## Cms1 ribosomal small subunit homolog (CMSS1) in Sus scrofa

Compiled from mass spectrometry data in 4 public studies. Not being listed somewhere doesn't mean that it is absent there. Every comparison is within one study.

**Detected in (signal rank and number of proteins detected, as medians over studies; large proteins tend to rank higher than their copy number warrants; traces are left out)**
- cecum | #360 of 3500 (1 study)
- distal colon | #1000 of 3200 (1 study)
- pancreatic ductal organoids | #3800 of 8300 (1 study)
- pancreas | #3600 of 6500 (2 studies, 3200 to 4100)